== Protocadherin 1 (Pcdh1) in Rattus norvegicus ==

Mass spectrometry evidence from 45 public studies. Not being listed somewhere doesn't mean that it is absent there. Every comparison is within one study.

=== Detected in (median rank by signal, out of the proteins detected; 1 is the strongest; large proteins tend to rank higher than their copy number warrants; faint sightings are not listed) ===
  hippocampus [#790 of 4200 (10 studies, middle half 460 to 1000)]
  medial prefrontal cortex [#880 of 4500 (1 study)]
  medial amygdala [#900 of 4500 (1 study)]
  frontal cortex [#1000 of 5800 (2 studies, 610 to 1400)]
  cortical neurons [#980 of 4700 (1 study)]
  neocortex [#850 of 3300 (1 study)]
  brain [#1000 of 3600 (4 studies, 440 to 1700)]
  nucleus accumbens [#1300 of 5900 (2 studies, 600 to 2100)]
  cerebral cortex [#1100 of 3900 (1 study)]
  lung [#1500 of 7600 (2 studies, 1500 to 1600)]
  urine [#820 of 1900 (1 study)]
  visual cortex [#830 of 1900 (1 study)]
  liver [#1500 of 4600 (3 studies, 1200 to 2600)]
  spinal cord [#2100 of 7100 (1 study)]
  PC12 cells [#1500 of 3700 (2 studies, 1200 to 1800)]
  heart primordium [#2200 of 7200 (1 study)]
  cultured neuronal cells [#2300 of 6300 (1 study)]
  neurointermediate lobe of pituitary [#2600 of 7400 (2 studies, 2300 to 2900)]
  cerebellum molecular layer [#2200 of 5100 (1 study)]
  submandibular gland [#2300 of 4700 (1 study)]
  INS-1 cells [#2600 of 5000 (1 study)]
  kidney [#3200 of 7300 (3 studies, 2400 to 5200)]
  heart [#3500 of 6500 (2 studies, 2700 to 4400)]
  glomerulus [#3500 of 6200 (1 study)]
  cerebellar white matter [#3400 of 4900 (1 study)]
  kidney tubules [#3900 of 5900 (1 study)]
  primitive heart tube [#4800 of 7100 (1 study)]
  INS-1E cells [#5800 of 10000 (1 study)]

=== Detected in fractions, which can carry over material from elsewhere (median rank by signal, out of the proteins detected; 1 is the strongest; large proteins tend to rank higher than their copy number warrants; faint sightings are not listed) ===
  cultured neuronal cells, culture medium [#110 of 2900 (1 study)]
  cortical neurons, cell surface [#140 of 830 (1 study)]
  frontal cortex, synaptosomes [#410 of 6700 (1 study)]
  hippocampus, synaptoneurosomes [#340 of 3800 (1 study)]
  hippocampus, synaptosomes [#280 of 2100 (1 study)]
  striatum, membranes [#600 of 2400 (1 study)]

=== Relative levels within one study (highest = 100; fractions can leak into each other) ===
  lung 100, skeletal muscle 37, kidney 32, testis 9

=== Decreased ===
  rat INS-1E insulinoma cells | thapsigargin 200 nM (16 h) vs untreated | 2.1x (n=2)
  rat INS-1E insulinoma cells | thapsigargin 200 nM (24 h) vs untreated | 1.9x (n=2)
  liver of adult female Wistar rats | pregnancy (day 18 of gestation) vs non-pregnant | 2.4x (n=7)

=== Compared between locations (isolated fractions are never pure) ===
  Rattus norvegicus | lung vs kidney | 2.9x higher (n=4)